Bifunctional protein HldE (hldE), Escherichia coli [P76658]

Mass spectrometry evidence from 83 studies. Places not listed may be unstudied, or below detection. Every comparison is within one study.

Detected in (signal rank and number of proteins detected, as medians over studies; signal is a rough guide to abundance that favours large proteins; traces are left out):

* cultured cells (Escherichia coli with Piromyces finnis): rank 280 of 1600 (1 study)
* cultured cells (Escherichia coli with Escherichia virus T7): rank 360 of 2700 (1 study)
* cultured cells: rank 380 of 1600 (68 studies, middle half 310 to 480)
* cultured cells (Escherichia coli with Eggerthella lenta): rank 370 of 1300 (1 study)
* biofilm: rank 510 of 2100 (2 studies, 430 to 600)
* adhered cells: rank 370 of 1000 (1 study)
* cultured cells (Escherichia coli with Escherichia phage hildybeyeler): rank 670 of 2400 (1 study)
* SNU-C5 cells (Homo sapiens with Escherichia coli): rank 6000 of 9100 (1 study)

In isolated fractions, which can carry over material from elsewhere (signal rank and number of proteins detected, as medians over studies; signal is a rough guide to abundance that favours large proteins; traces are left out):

* cultured cells, protein aggregates: rank 140 of 2400 (1 study)
* cultured cells, membrane vesicles, gradient fraction 8: rank 140 of 2000 (1 study)
* cultured cells, membrane vesicles: rank 120 of 1500 (1 study)
* cultured cells, extracellular vesicles: rank 87 of 750 (1 study)
* cultured cells, membrane vesicles, gradient fraction 10: rank 120 of 1100 (1 study)
* cultured cells, membrane vesicles, gradient fraction 7: rank 190 of 2000 (1 study)
* cultured cells, membranes: rank 230 of 2000 (1 study)
* cultured cells, membrane vesicles, gradient fraction 11: rank 230 of 1900 (1 study)
* cultured cells, membrane vesicles, gradient fraction 6: rank 260 of 2000 (1 study)
* cultured cells, membrane vesicles, gradient fraction 5: rank 340 of 2000 (1 study)
* cultured cells, soluble fraction: rank 370 of 2100 (1 study)
* cultured cells, membrane vesicles, gradient fraction 4: rank 360 of 2000 (1 study)
* cultured cells, soluble high molecular weight fraction: rank 350 of 1800 (1 study)
* cultured cells, membrane vesicles, gradient fraction 3: rank 350 of 1600 (1 study)
* cultured cells, inclusion bodies: rank 330 of 1100 (1 study)
* cultured cells, insoluble fraction: rank 450 of 1600 (2 studies, 240 to 660)

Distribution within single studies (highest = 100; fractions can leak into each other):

* fractions of cultured cells: membrane vesicles 100, membrane vesicles, gradient fraction 8 99, membrane vesicles, gradient fraction 10 79, membrane vesicles, gradient fraction 7 77, down to membrane vesicles, gradient fraction 3 45
* fractions of cultured cells: Tris/SDS-soluble fraction 100, Tris/Triton X-100-soluble fraction 62, Tris-soluble fraction 25

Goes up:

* 90 min outgrowth vs stationary phase (0 min) — Escherichia coli K-12 cells growing in LB — 1.5× (n=2)
* evolved K4Me2 vs K4e parental strain, during mevalonate production — engineered formatotrophic Escherichia coli K4 strains carrying the mevalonate pathway plasmid — 1.9× (n=4)
* evolved K4Me1 vs K4e parental strain — engineered formatotrophic Escherichia coli K4 strains — 2× (n=3)
* evolved K4Me2 vs K4e parental strain — engineered formatotrophic Escherichia coli K4 strains — 2.6× (n=3)
* glucose plus casamino acids vs glucose only, strain LY177 — Escherichia coli cells grown in M9 minimal medium — 1.9× (n=3)
* EPEC-0 infection (2 h) vs uninfected — human SNU-C5 colorectal cancer cells — 5× (n=2)
* EPEC-1 infection (2 h) vs uninfected — human SNU-C5 colorectal cancer cells — 20× (n=2)
* EPEC-2 infection (2 h) vs uninfected — human SNU-C5 colorectal cancer cells — 18× (n=2)
* EPEC-1 TirAA infection (2 h) vs uninfected — human SNU-C5 colorectal cancer cells — 25× (n=2)

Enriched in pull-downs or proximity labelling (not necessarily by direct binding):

* Ap4A photoaffinity probe with UV vs beads only — streptavidin pull-downs from wild-type Escherichia coli cell lysate — 9.1× (n=3)
* Ap4A photoaffinity probe vs control compound con-1 — streptavidin pull-downs from wild-type Escherichia coli cell lysate — 9.3× (n=3)
* probe A-PM-P2 50 µM vs DMSO — probe-labelled Escherichia coli K-12 cells, avidin pull-down — 2.1× (n=4)
* phosphohistidine analog probe pull-down vs methyl control probe pull-down — photoaffinity probe streptavidin pull-downs from Escherichia coli K-12 lysate — 2.4× (n=3)

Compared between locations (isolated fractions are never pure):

* Tris/Triton X-100-soluble fraction vs Tris-soluble fraction — Escherichia coli K-12 MG1655 cells grown in LB to early stationary phase — 3.6× higher (n=3)
* Tris/SDS-soluble fraction vs Tris-soluble fraction — Escherichia coli K-12 MG1655 cells grown in LB to early stationary phase — 4× higher (n=3)
* outer membrane vesicles vs parent whole bacteria — Escherichia coli cultured cells — 560× higher (n=3)